Title: yjcG, Putative phosphoesterase YjcG in Bacillus subtilis

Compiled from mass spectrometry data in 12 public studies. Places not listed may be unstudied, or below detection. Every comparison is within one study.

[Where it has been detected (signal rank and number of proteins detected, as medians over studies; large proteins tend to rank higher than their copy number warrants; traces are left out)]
spores and germinating cells — no. 180 of 1500 (1 study)
pellicle biofilm — no. 250 of 2500 (1 study)
spores — no. 230 of 1300 (1 study)
cultured cells — no. 330 of 1700 (7 studies, 170 to 680)

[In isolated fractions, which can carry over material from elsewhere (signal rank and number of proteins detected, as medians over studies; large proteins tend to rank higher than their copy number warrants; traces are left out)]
cultured cells, cytosol — no. 110 of 800 (1 study)

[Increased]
cytosolic proteins of Bacillus subtilis 168 trp+ grown in Belitsky minimal medium; 1 mM diamide for 1 h vs untreated control: 1.8x (n=3)
Bacillus subtilis PY79 wild-type cells; 3% ethanol (60 min) vs untreated: 5.3x (n=3)
Bacillus subtilis PY79 cells with clean deletion of rsbRA-rsbS and all other stressosome components; 3% ethanol (60 min) vs untreated, in stressosome deletion strain: 4.1x (n=3)
Bacillus subtilis PY79 cells with stop codons in rsbRA and rsbS and deletion of other stressosome components; 3% ethanol (60 min) vs untreated, in rsbRA/rsbS stop-codon strain: 4.6x (n=3)
Bacillus subtilis 168 cells grown in LB; transition phase vs late exponential phase, wild type: 4.2x (n=4)
Bacillus subtilis 168 cells grown in LB; transition phase vs late exponential phase, ymcA deletion: 3x (n=4)
Bacillus subtilis 168 cells grown in LB; transition phase vs late exponential phase, (p)ppGpp0 mutant: 1.7x (n=4)
pellicle biofilm of Bacillus subtilis NCIB 3610; 20 h vs 8 h of biofilm growth: 2x (n=3)
pellicle biofilm of Bacillus subtilis NCIB 3610; 32 h vs 8 h of biofilm growth: 2.6x (n=3)

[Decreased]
Bacillus subtilis 168 cells grown in LB; ymcA deletion vs wild type, late exponential phase: 2.1x (n=4)
Bacillus subtilis 168 cells grown in LB; ymcA deletion vs (p)ppGpp0 parent, late exponential phase: 2x (n=4)